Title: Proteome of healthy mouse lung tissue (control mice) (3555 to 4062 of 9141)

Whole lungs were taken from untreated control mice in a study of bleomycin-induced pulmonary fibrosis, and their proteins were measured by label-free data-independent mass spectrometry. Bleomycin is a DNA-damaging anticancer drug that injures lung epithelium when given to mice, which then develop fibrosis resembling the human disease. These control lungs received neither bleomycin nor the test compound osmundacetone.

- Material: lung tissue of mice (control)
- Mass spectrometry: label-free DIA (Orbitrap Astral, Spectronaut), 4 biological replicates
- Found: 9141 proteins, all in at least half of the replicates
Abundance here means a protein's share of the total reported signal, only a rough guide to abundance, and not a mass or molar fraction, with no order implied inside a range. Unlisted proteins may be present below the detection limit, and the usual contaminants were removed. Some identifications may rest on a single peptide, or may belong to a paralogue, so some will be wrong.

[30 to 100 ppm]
- Aamdc – Mth938 domain-containing protein
- Abcb1a – ATP-dependent translocase ABCB1
- Abcc1 – Multidrug resistance-associated protein 1
- Abhd10 – Palmitoyl-protein thioesterase ABHD10, mitochondrial
- Abhd4 – (Lyso)-N-acylphosphatidylethanolamine lipase
- Abhd5 – 1-acylglycerol-3-phosphate O-acyltransferase ABHD5
- Adam9 – Disintegrin and metalloproteinase domain-containing protein 9
- Add2 – Beta-adducin
- Adhfe1 – Hydroxyacid-oxoacid transhydrogenase, mitochondrial
- Agpat1 – 1-acyl-sn-glycerol-3-phosphate acyltransferase alpha
- Agpat5 – 1-acyl-sn-glycerol-3-phosphate acyltransferase epsilon
- Alg10b – Dol-P-Glc:Glc(2)Man(9)GlcNAc(2)-PP-Dol alpha-1,2-glucosyltransferase
- Alkbh6 – Probable RNA/DNA demethylase ALKBH6
- Alox12 – Polyunsaturated fatty acid lipoxygenase ALOX12
- Alox5ap – Arachidonate 5-lipoxygenase-activating protein
- Amdhd2 – N-acetylglucosamine-6-phosphate deacetylase
- Amfr – E3 ubiquitin-protein ligase AMFR
- Antxr2 – Anthrax toxin receptor 2
- Anxa9 – Annexin A9
- Ap1s1 – AP-1 complex subunit sigma-1A
- Ap3s2 – AP-3 complex subunit sigma-2
- Apbb1ip – Amyloid beta A4 precursor protein-binding family B member 1-interacting protein
- Aplp2 – Amyloid beta precursor like protein 2
- Arfgef2 – Brefeldin A-inhibited guanine nucleotide-exchange protein 2
- Arhgap27 – Rho GTPase-activating protein 27
- Arhgap42 – Rho GTPase-activating protein 42
- Arln – Sarcoplasmic/endoplasmic reticulum calcium ATPase regulator ARLN
- Arpin – Arpin
- Arrdc1 – Arrestin domain-containing protein 1
- Aspscr1 – Tether containing UBX domain for GLUT4
- Atp6v0a2 – V-type proton ATPase 116 kDa subunit a 2
- Atrx – Transcriptional regulator ATRX
- Atxn2 – Ataxin-2
- Babam2 – BRISC and BRCA1-A complex member 2
- Basp1 – Brain acid soluble protein 1
- Bax – Apoptosis regulator BAX
- Bckdha – 2-oxoisovalerate dehydrogenase subunit alpha, mitochondrial
- Bckdk – Branched-chain alpha-ketoacid dehydrogenase kinase
- Bcl2l1 – Bcl-2-like protein 1
- Bcl7c – B-cell CLL/lymphoma 7 protein family member C
- Bcr – Breakpoint cluster region protein
- Becn1 – Beclin-1
- Bhmt2 – S-methylmethionine--homocysteine S-methyltransferase BHMT2
- Bola2 – BolA-like protein 2
- Bpnt2 – Golgi-resident adenosine 3',5'-bisphosphate 3'-phosphatase
- Brcc3 – Lys-63-specific deubiquitinase BRCC36
- Brix1 – Ribosome biogenesis protein BRX1 homolog
- Bzw2 – eIF5-mimic protein 1
- C1s1 – Complement C1s-1 subcomponent
- C2cd2l – Phospholipid transfer protein C2CD2L
- C4bpa – C4b-binding protein
- C8a – Complement component C8 alpha chain
- Cars2 – Probable cysteine--tRNA ligase, mitochondrial
- Cbx5 – Chromobox protein homolog 5
- Ccdc141 – Coiled-coil domain-containing protein 141
- Ccdc93 – Coiled-coil domain-containing protein 93
- Ccnt1 – Cyclin-T1
- Ccnyl1 – Cyclin-Y-like protein 1
- Ccs – Copper chaperone for superoxide dismutase
- Cd177 – CD177 antigen
- Cdc42ep2 – Cdc42 effector protein 2
- Cdh2 – Cadherin-2
- Cdk16 – Cyclin-dependent kinase 16
- Ces1 – Liver carboxylesterase 1
- Cherp – Calcium homeostasis endoplasmic reticulum protein
- Chmp1a – Charged multivesicular body protein 1a
- Chmp6 – Charged multivesicular body protein 6
- Chmp7 – Charged multivesicular body protein 7
- Chordc1 – Cysteine and histidine-rich domain-containing protein 1
- Ciapin1 – Anamorsin
- Cirbp – Cold-inducible RNA-binding protein
- Clpx – ATP-dependent clpX-like chaperone, mitochondrial
- Cmtr1 – Cap-specific mRNA (nucleoside-2'-O-)-methyltransferase 1
- Cnot10 – CCR4-NOT transcription complex subunit 10
- Col3a1 – Collagen alpha-1(III) chain
- Commd2 – COMM domain-containing protein 2
- Commd8 – COMM domain-containing protein 8
- Coq7 – NADPH-dependent 3-demethoxyubiquinone 3-hydroxylase, mitochondrial
- Cpne2 – Copine-2
- Crlf3 – Cytokine receptor-like factor 3
- Crot – Peroxisomal carnitine O-octanoyltransferase
- Cst3 – Cystatin-C
- Cth – Cystathionine gamma-lyase
- Cul4a – Cullin-4A
- Cutc – Copper homeostasis protein cutC homolog
- Dab2 – Disabled homolog 2
- Ddx47 – Probable ATP-dependent RNA helicase DDX47
- Denr – Density-regulated protein
- Derl2 – Derlin-2
- Dhcr7 – 7-dehydrocholesterol reductase
- Dhx29 – ATP-dependent RNA helicase DHX29
- Diablo – Diablo IAP-binding mitochondrial protein
- Dis3l2 – DIS3-like exonuclease 2
- Dnaaf5 – Dynein axonemal assembly factor 5
- Dnah3 – Dynein axonemal heavy chain 3
- Dnajc1 – DnaJ homolog subfamily C member 1
- Dnajc7 – DnaJ homolog subfamily C member 7
- Dnmt1 – DNA (cytosine-5)-methyltransferase 1
- Dock2 – Dedicator of cytokinesis protein 2
- Dpf2 – Zinc finger protein ubi-d4
- Dus3l – tRNA-dihydrouridine(47) synthase [NAD(P)(+)]-like
- Dynlt1 – Dynein light chain Tctex-type 1
- Ednra – Endothelin-1 receptor
- Efemp2 – EGF-containing fibulin-like extracellular matrix protein 2
- Ehmt2 – Histone-lysine N-methyltransferase EHMT2
- Ei24 – Etoposide-induced protein 2.4
- Eif2b4 – Translation initiation factor eIF2B subunit delta
- Eif2b5 – Translation initiation factor eIF2B subunit epsilon
- Eif2d – Eukaryotic translation initiation factor 2D
- Elane – Neutrophil elastase
- Elapor1 – Endosome/lysosome-associated apoptosis and autophagy regulator 1
- Elovl5 – Very long chain fatty acid elongase 5
- Elp3 – Elongator complex protein 3
- Enpp5 – Ectonucleotide pyrophosphatase/phosphodiesterase family member 5
- Ephb3 – Ephrin type-B receptor 3
- Eps8 – Epidermal growth factor receptor kinase substrate 8
- Ethe1 – Persulfide dioxygenase ETHE1, mitochondrial
- Evc2 – Limbin
- Evl – Ena/VASP-like protein
- Exosc2 – Exosome complex component RRP4
- Exosc8 – Exosome complex component RRP43
- F12 – Coagulation factor XII
- Fads3 – Fatty acid desaturase 3
- Fam162b – Protein FAM162B
- Fam91a1 – Protein FAM91A1
- Fbxl20 – F-box/LRR-repeat protein 20
- Filip1l – Filamin A-interacting protein 1-like
- Flt1 – Vascular endothelial growth factor receptor 1
- Flvcr2 – Choline/ethanolamine transporter FLVCR2
- Frg1 – Protein FRG1
- Fscn1 – Fascin
- Fuca1 – Tissue alpha-L-fucosidase
- Fuca2 – Plasma alpha-L-fucosidase
- Fyco1 – FYVE and coiled-coil domain-containing protein 1
- G3bp2 – Ras GTPase-activating protein-binding protein 2
- Gaa – Lysosomal alpha-glucosidase
- Gabpa – GA-binding protein alpha chain
- Gak – Cyclin-G-associated kinase
- Gale – UDP-glucose 4-epimerase
- Galt – Galactose-1-phosphate uridylyltransferase
- Gamt – Guanidinoacetate N-methyltransferase
- Gas2l2 – GAS2-like protein 2
- Gclm – Glutamate--cysteine ligase regulatory subunit
- Gfod2 – Glucose-fructose oxidoreductase domain-containing protein 2
- Gid8 – Glucose-induced degradation protein 8 homolog
- Gipc3 – PDZ domain-containing protein GIPC3
- Gmds – GDP-mannose 4,6 dehydratase
- Gna12 – Guanine nucleotide-binding protein subunit alpha-12
- Gna14 – Guanine nucleotide-binding protein subunit alpha-14
- Golph3 – Golgi phosphoprotein 3
- Gopc – Golgi-associated PDZ and coiled-coil motif-containing protein
- Gosr1 – Golgi SNAP receptor complex member 1
- Gpm6a – Neuronal membrane glycoprotein M6-a
- Gpx2 – Glutathione peroxidase 2
- Grk6 – G protein-coupled receptor kinase 6
- Gtf2b – Transcription initiation factor IIB
- Gtf3c5 – General transcription factor 3C polypeptide 5
- Gtpbp4 – GTP-binding protein 4
- Gypc – Glycophorin-C
- H2-Eb1 – H-2 class II histocompatibility antigen, I-A beta chain
- Heatr5b – HEAT repeat-containing protein 5B
- Herc4 – Probable E3 ubiquitin-protein ligase HERC4
- Hgs – Hepatocyte growth factor-regulated tyrosine kinase substrate
- Hmgn5 – High mobility group nucleosome-binding domain-containing protein 5
- Hook2 – Protein Hook homolog 2
- Hspbp1 – Hsp70-binding protein 1
- Htt – Huntingtin
- Hyal2 – Hyaluronidase-2
- Ifi211 – Interferon-activable protein 211
- Ifngr1 – Interferon gamma receptor 1
- Igf1r – Insulin-like growth factor 1 receptor
- Igfbp6 – Insulin-like growth factor-binding protein 6
- Igkv12-41 – Immunoglobulin kappa chain variable 12-41
- Ikbkb – Inhibitor of nuclear factor kappa-B kinase subunit beta
- Ilkap – Integrin-linked kinase-associated serine/threonine phosphatase 2C
- Inppl1 – Phosphatidylinositol 3,4,5-trisphosphate 5-phosphatase 2
- Ints1 – Integrator complex subunit 1
- Itfg1 – T-cell immunomodulatory protein
- Itgb6 – Integrin beta-6
- Iws1 – Protein IWS1 homolog
- Jak2 – Tyrosine-protein kinase JAK2
- Kank4 – KN motif and ankyrin repeat domain-containing protein 4
- Kctd9 – BTB/POZ domain-containing protein KCTD9
- Kif13a – Kinesin-like protein KIF13A
- Kif3a – Kinesin-like protein KIF3A
- Kpna2 – Importin subunit alpha-1
- Kras – GTPase KRas
- Kyat1 – Kynurenine--oxoglutarate transaminase 1
- L2hgdh – L-2-hydroxyglutarate dehydrogenase, mitochondrial
- Lactb – Serine beta-lactamase-like protein LACTB, mitochondrial
- Lgalsl – Galectin-related protein
- Lipa – Lysosomal acid lipase/cholesteryl ester hydrolase
- Lman2l – VIP36-like protein
- Lrp4 – Low-density lipoprotein receptor-related protein 4
- Lrrc40 – Leucine-rich repeat-containing protein 40
- Lsm6 – U6 snRNA-associated Sm-like protein LSm6
- Lsr – Lipolysis-stimulated lipoprotein receptor
- Ltbp2 – Latent-transforming growth factor beta-binding protein 2
- Luzp1 – Leucine zipper protein 1
- Map2k4 – Dual specificity mitogen-activated protein kinase kinase 4
- Mapk10 – Mitogen-activated protein kinase 10
- Mapk9 – Mitogen-activated protein kinase 9
- Matk – Megakaryocyte-associated tyrosine-protein kinase
- Mboat7 – Membrane-bound acylglycerophosphatidylinositol O-acyltransferase MBOAT7
- Me2 – NAD-dependent malic enzyme, mitochondrial
- Mepce – 7SK snRNA methylphosphate capping enzyme
- Mical2 – [F-actin]-monooxygenase MICAL2
- Mios – GATOR2 complex protein MIOS
- Mix23 – Protein MIX23
- Mkrn2 – E3 ubiquitin-protein ligase makorin-2
- Mmab – Corrinoid adenosyltransferase MMAB
- Mmrn1 – Multimerin-1
- Mroh1 – Maestro heat-like repeat-containing protein family member 1
- Mrpl55 – Large ribosomal subunit protein mL55
- Mrps9 – Small ribosomal subunit protein uS9m
- Msrb3 – Methionine-R-sulfoxide reductase B3, mitochondrial
- Mtmr3 – Phosphatidylinositol-3,5-bisphosphate 3-phosphatase MTMR3
- Mtmr9 – Myotubularin-related protein 9
- Mtr – Methionine synthase
- Mup1 – Major urinary protein 1
- Mup3 – Major urinary protein 3
- Mvb12a – Multivesicular body subunit 12A
- Myl6b – Myosin light chain 6B
- Myo5a – Unconventional myosin-Va
- Naa35 – N-alpha-acetyltransferase 35, NatC auxiliary subunit
- Nadk2 – NAD kinase 2, mitochondrial
- Naprt – Nicotinate phosphoribosyltransferase
- Nat2 – Arylamine N-acetyltransferase 2
- Ncbp2 – Nuclear cap-binding protein subunit 2
- Ndufaf2 – NADH dehydrogenase [ubiquinone] 1 alpha subcomplex assembly factor 2
- Nectin2 – Nectin-2
- Nemf – Ribosome quality control complex subunit NEMF
- Nfs1 – Cysteine desulfurase
- Ngly1 – Peptide-N(4)-(N-acetyl-beta-glucosaminyl)asparagine amidase
- Nkiras2 – NF-kappa-B inhibitor-interacting Ras-like protein 2
- Nop10 – H/ACA ribonucleoprotein complex subunit 3
- Nt5dc1 – 5'-nucleotidase domain-containing protein 1
- Ntmt1 – N-terminal Xaa-Pro-Lys N-methyltransferase 1
- Ntn1 – Netrin-1
- Nub1 – NEDD8 ultimate buster 1
- Nudcd3 – NudC domain-containing protein 3
- Nudt4 – Diphosphoinositol polyphosphate phosphohydrolase 2
- Nudt6 – Nucleoside diphosphate-linked moiety X motif 6
- Nup62 – Nuclear pore glycoprotein p62
- Nxt1 – NTF2-related export protein 1
- Ociad2 – OCIA domain-containing protein 2
- Odad1 – Outer dynein arm-docking complex subunit 1
- Opa3 – Optic atrophy 3 protein homolog
- Osgep – tRNA N6-adenosine threonylcarbamoyltransferase
- P01654 – Ig kappa chain V-III region PC 2880/PC 1229
- P01675 – Ig kappa chain V-VI region XRPC 44
- P01680 – Ig kappa chain V-IV region S107B
- Paf1 – RNA polymerase II-associated factor 1 homolog
- Pak1 – Serine/threonine-protein kinase PAK 1
- Pank4 – 4'-phosphopantetheine phosphatase
- Paox – Peroxisomal N(1)-acetyl-spermine/spermidine oxidase
- Pappa – Pappalysin-1
- Pard3 – Partitioning defective 3 homolog
- Pard3b – Partitioning defective 3 homolog B
- Pcmtd1 – Protein-L-isoaspartate O-methyltransferase domain-containing protein 1
- Pcnt – Pericentrin
- Pdpk1 – 3-phosphoinositide-dependent protein kinase 1
- Peak1 – Inactive tyrosine-protein kinase PEAK1
- Pelp1 – Proline-, glutamic acid- and leucine-rich protein 1
- Pes1 – Pescadillo homolog
- Pfdn1 – Prefoldin subunit 1
- Pggt1b – Geranylgeranyl transferase type-1 subunit beta
- Pglyrp2 – N-acetylmuramoyl-L-alanine amidase
- Phc2 – Polyhomeotic-like protein 2
- Phf5a – PHD finger-like domain-containing protein 5A
- Phlda3 – Pleckstrin homology-like domain family A member 3
- Piezo1 – Piezo-type mechanosensitive ion channel component 1
- Pigk – GPI-anchor transamidase
- Pik3c2a – Phosphatidylinositol 4-phosphate 3-kinase C2 domain-containing subunit alpha
- Pip4k2a – Phosphatidylinositol 5-phosphate 4-kinase type-2 alpha
- Pithd1 – PITH domain-containing protein 1
- Pitpnc1 – Cytoplasmic phosphatidylinositol transfer protein 1
- Pkp2 – Plakophilin-2
- Pla2g4a – Cytosolic phospholipase A2
- Plaat3 – Phospholipase A and acyltransferase 3
- Pnpla8 – Calcium-independent phospholipase A2-gamma
- Podn – Podocan
- Pofut2 – GDP-fucose protein O-fucosyltransferase 2
- Poldip3 – Polymerase delta-interacting protein 3
- Polr2c – DNA-directed RNA polymerase II subunit RPB3
- Polr2e – DNA-directed RNA polymerases I, II, and III subunit RPABC1
- Polr2f – DNA-directed RNA polymerases I, II, and III subunit RPABC2
- Polr2h – DNA-directed RNA polymerases I, II, and III subunit RPABC3
- Polr2l – DNA-directed RNA polymerases I, II, and III subunit RPABC5
- Porcn – Protein-serine O-palmitoleoyltransferase porcupine
- Ppie – Peptidyl-prolyl cis-trans isomerase E
- Ppm1b – Protein phosphatase 1B
- Ppp1r12b – Protein phosphatase 1 regulatory subunit 12B
- Ppp1r14c – Protein phosphatase 1 regulatory subunit 14C
- Ppp1r21 – Protein phosphatase 1 regulatory subunit 21
- Ppp4r3a – Serine/threonine-protein phosphatase 4 regulatory subunit 3A
- Prex2 – Phosphatidylinositol 3,4,5-trisphosphate-dependent Rac exchanger 2 protein
- Prkaa2 – 5'-AMP-activated protein kinase catalytic subunit alpha-2
- Prkce – Protein kinase C epsilon type
- Prkch – Protein kinase C eta type
- Prodh – Proline dehydrogenase 1, mitochondrial
- Prtn3 – Myeloblastin
- Psen1 – Presenilin-1
- Psph – Phosphoserine phosphatase
- Ptcd3 – Small ribosomal subunit protein mS39
- Pter – N-acetyltaurine hydrolase
- Ptrh1 – Probable peptidyl-tRNA hydrolase
- Q8WUR0 – Protein C19orf12 homolog
- Q9CWU4 – UPF0690 protein C1orf52 homolog
- Rab3a – Ras-related protein Rab-3A
- Rae1 – mRNA export factor
- Ralbp1 – RalA-binding protein 1
- Rars2 – Probable arginine--tRNA ligase, mitochondrial
- Rbm17 – Splicing factor 45
- Rbm19 – Probable RNA-binding protein 19
- Rdh10 – Retinol dehydrogenase 10
- Rhag – Ammonium transporter Rh type A
- Rmc1 – Regulator of MON1-CCZ1 complex
- Rnase4 – Ribonuclease 4
- Rnf181 – E3 ubiquitin-protein ligase RNF181
- Romo1 – Reactive oxygen species modulator 1
- Rpa3 – Replication protein A 14 kDa subunit
- Rpp14 – Ribonuclease P protein subunit p14
- Rps27 – Small ribosomal subunit protein eS27
- Rsl1d1 – Ribosomal L1 domain-containing protein 1
- Rsph3a – Radial spoke head protein 3 homolog A
- Rspry1 – RING finger and SPRY domain-containing protein 1
- Rtp3 – Receptor-transporting protein 3
- Rwdd1 – RWD domain-containing protein 1
- Saa4 – Serum amyloid A-4 protein
- Sart1 – U4/U6.U5 tri-snRNP-associated protein 1
- Sbf1 – Myotubularin-related protein 5
- Scarb1 – Scavenger receptor class B member 1
- Scd1 – Acyl-CoA desaturase 1
- Sco1 – Protein SCO1 homolog, mitochondrial
- Scpep1 – Retinoid-inducible serine carboxypeptidase
- Scrn1 – Secernin-1
- Scyl1 – N-terminal kinase-like protein
- Sdc4 – Syndecan-4
- Sdf2l1 – Stromal cell-derived factor 2-like protein 1
- Selenoh – Selenoprotein H
- Selenoo – Protein adenylyltransferase SelO, mitochondrial
- Selp – P-selectin
- Sema3c – Semaphorin-3C
- Sephs2 – Selenide, water dikinase 2
- Septin6 – Septin-6
- Serpina10 – Protein Z-dependent protease inhibitor
- Serpinb8 – Serpin B8
- Setd3 – Actin-histidine N-methyltransferase
- Sh3bp4 – SH3 domain-binding protein 4
- Shc1 – SHC-transforming protein 1
- Shtn1 – Shootin-1
- Sigirr – Single Ig IL-1-related receptor
- Sil1 – Nucleotide exchange factor SIL1
- Sin3a – Paired amphipathic helix protein Sin3a
- Slc12a7 – Solute carrier family 12 member 7
- Slc27a3 – Long-chain fatty acid transport protein 3
- Slc39a8 – Metal cation symporter ZIP8
- Smarcd2 – SWI/SNF-related matrix-associated actin-dependent regulator of chromatin subfamily D member 2
- Smarce1 – SWI/SNF-related matrix-associated actin-dependent regulator of chromatin subfamily E member 1
- Smim11 – Small integral membrane protein 11
- Smim15 – Small integral membrane protein 15
- Smug1 – Single-strand selective monofunctional uracil DNA glycosylase
- Snrpb2 – U2 small nuclear ribonucleoprotein B''
- Spg21 – Maspardin
- Srgap2 – SLIT-ROBO Rho GTPase-activating protein 2
- Srp14 – Signal recognition particle 14 kDa protein
- Srp19 – Signal recognition particle 19 kDa protein
- Ssc5d – Soluble scavenger receptor cysteine-rich domain-containing protein SSC5D
- Stab1 – Stabilin-1
- Stambp – STAM-binding protein
- Stat2 – Signal transducer and activator of transcription 2
- Stat6 – Signal transducer and transcription activator 6
- Sting1 – Stimulator of interferon genes protein
- Stk11ip – Serine/threonine-protein kinase 11-interacting protein
- Stk26 – Serine/threonine-protein kinase 26
- Strn – Striatin
- Supv3l1 – ATP-dependent RNA helicase SUPV3L1, mitochondrial
- Syap1 – Synapse-associated protein 1
- Tacc2 – Transforming acidic coiled-coil-containing protein 2
- Taok1 – Serine/threonine-protein kinase TAO1
- Tbc1d17 – TBC1 domain family member 17
- Tbl2 – Transducin beta-like protein 2
- Tcp11l1 – T-complex protein 11-like protein 1
- Tfam – Transcription factor A, mitochondrial
- Tfip11 – Tuftelin-interacting protein 11
- Tgtp2 – T-cell-specific guanine nucleotide triphosphate-binding protein 2
- Tkfc – Triokinase/FMN cyclase
- Tlr3 – Toll-like receptor 3
- Tmem11 – Transmembrane protein 11, mitochondrial
- Tmem160 – Transmembrane protein 160
- Tmem176b – Transmembrane protein 176B
- Tmem50b – Transmembrane protein 50B
- Tmsb4x – Thymosin beta-4
- Toe1 – Target of EGR1 protein 1
- Tomm5 – Mitochondrial import receptor subunit TOM5 homolog
- Trappc10 – Trafficking protein particle complex subunit 10
- Trim72 – Tripartite motif-containing protein 72
- Trmt112 – Multifunctional methyltransferase subunit TRM112-like protein
- Trrap – Transformation/transcription domain-associated protein
- Tsc22d2 – TSC22 domain family protein 2
- Tsfm – Elongation factor Ts, mitochondrial
- Ttc12 – Tetratricopeptide repeat protein 12
- Tubgcp2 – Gamma-tubulin complex component 2
- Txlna – Alpha-taxilin
- Txndc9 – Thioredoxin domain-containing protein 9
- Ubac1 – Ubiquitin-associated domain-containing protein 1
- Ube3c – Ubiquitin-protein ligase E3C
- Ubqln2 – Ubiquilin-2
- Ubxn1 – UBX domain-containing protein 1
- Ufsp2 – Ufm1-specific protease 2
- Upp1 – Uridine phosphorylase 1
- Ushbp1 – Harmonin-binding protein USHBP1
- Usp10 – Ubiquitin carboxyl-terminal hydrolase 10
- Usp15 – Ubiquitin carboxyl-terminal hydrolase 15
- Usp8 – Ubiquitin carboxyl-terminal hydrolase 8
- Vipas39 – Spermatogenesis-defective protein 39 homolog
- Vps52 – Vacuolar protein sorting-associated protein 52 homolog
- Vps53 – Vacuolar protein sorting-associated protein 53 homolog
- Vrk3 – Serine/threonine-protein kinase VRK3
- Washc2 – WASH complex subunit 2
- Wdr43 – WD repeat-containing protein 43
- Wdr45b – WD repeat domain phosphoinositide-interacting protein 3
- Wdr82 – WD repeat-containing protein 82
- Wls – Protein wntless homolog
- Wtip – Wilms tumor protein 1-interacting protein
- Xpo7 – Exportin-7
- Ybx3 – Y-box-binding protein 3
- Yif1b – Protein YIF1B
- Yipf3 – Protein YIPF3
- Zc3h15 – Zinc finger CCCH domain-containing protein 15
- Zc3hav1 – Zinc finger CCCH-type antiviral protein 1
- Zpr1 – Zinc finger protein ZPR1

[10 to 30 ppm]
- Acp2 – Lysosomal acid phosphatase
- Ano1 – Anoctamin-1
- Ap3m2 – AP-3 complex subunit mu-2
- Arvcf – Splicing regulator ARVCF
- Asns – Asparagine synthetase [glutamine-hydrolyzing]
- Bloc1s5 – Biogenesis of lysosome-related organelles complex 1 subunit 5
- Ccdc43 – Coiled-coil domain-containing protein 43
- Cdh13 – Cadherin-13
- Cggbp1 – CGG triplet repeat-binding protein 1
- Champ1 – Chromosome alignment-maintaining phosphoprotein 1
- Clic6 – Chloride intracellular channel protein 6
- Cog1 – Conserved oligomeric Golgi complex subunit 1
- Cog7 – Conserved oligomeric Golgi complex subunit 7
- Cyp27a1 – Sterol 26-hydroxylase, mitochondrial
- Dap3 – Small ribosomal subunit protein mS29
- Dync2h1 – Cytoplasmic dynein 2 heavy chain 1
- Egflam – Pikachurin
- Emp2 – Epithelial membrane protein 2
- Ensa – Alpha-endosulfine
- Epha5 – Ephrin type-A receptor 5
- F3 – Tissue factor
- Fech – Ferrochelatase, mitochondrial
- Fto – Alpha-ketoglutarate-dependent dioxygenase FTO
- Gpr179 – G-protein coupled receptor 179
- Grcc10 – Protein C10
- Gstm7 – Glutathione S-transferase Mu 7
- H2-Q8 – H-2 class I histocompatibility antigen, Q8 alpha chain
- Hamp – Hepcidin
- Hdhd3 – Haloacid dehalogenase-like hydrolase domain-containing protein 3
- Higd1b – HIG1 domain family member 1B
- Inpp5k – Inositol polyphosphate 5-phosphatase K
- Itgal – Integrin alpha-L
- Kalrn – Kalirin
- Kif15 – Kinesin-like protein KIF15
- Lbh – Protein LBH
- Lpar1 – Lysophosphatidic acid receptor 1
- Map2k6 – Dual specificity mitogen-activated protein kinase kinase 6
- Msh2 – DNA mismatch repair protein Msh2
- Mtmr6 – Phosphatidylinositol-3,5-bisphosphate 3-phosphatase MTMR6
- Myo5b – Unconventional myosin-Vb
- Ncor1 – Nuclear receptor corepressor 1
- Ndrg3 – Protein NDRG3
- Ndufaf7 – Protein arginine methyltransferase NDUFAF7, mitochondrial
- Nfix – Nuclear factor 1 X-type
- Nrf1 – Nuclear respiratory factor 1
- Nup37 – Nucleoporin Nup37
- P01723 – Ig lambda-1 chain V region
- P01804 – Ig heavy chain V-III region HPC76
- P18524 – Ig heavy chain V region RF
- Pcnp – PEST proteolytic signal-containing nuclear protein
- Pde12 – 2',5'-phosphodiesterase 12
- Pfkfb2 – 6-phosphofructo-2-kinase/fructose-2,6-bisphosphatase 2
- Pfn2 – Profilin-2
- Prpf31 – U4/U6 small nuclear ribonucleoprotein Prp31
- Rab13 – Ras-related protein Rab-13
- Rabac1 – Prenylated Rab acceptor protein 1
- Rgs10 – Regulator of G-protein signaling 10
- Rgs12 – Regulator of G-protein signaling 12
- Rprd2 – Regulation of nuclear pre-mRNA domain-containing protein 2
- Scoc – Short coiled-coil protein
- Shmt1 – Serine hydroxymethyltransferase, cytosolic
- Surf1 – Surfeit locus protein 1
- Tbca – Tubulin-specific chaperone A
- Timm23 – Mitochondrial import inner membrane translocase subunit Tim23
- Tmem119 – Transmembrane protein 119
- Tmem126a – Transmembrane protein 126A
- Tsnax – Translin-associated protein X
- Ube2g1 – Ubiquitin-conjugating enzyme E2 G1
- Ubl5 – Ubiquitin-like protein 5
- Uck1 – Uridine-cytidine kinase 1
- Upf2 – Regulator of nonsense transcripts 2
- Wdfy3 – WD repeat and FYVE domain-containing protein 3
- Wdr18 – WD repeat-containing protein 18
- Wdr44 – WD repeat-containing protein 44
- Zfp27 – Zinc finger protein 27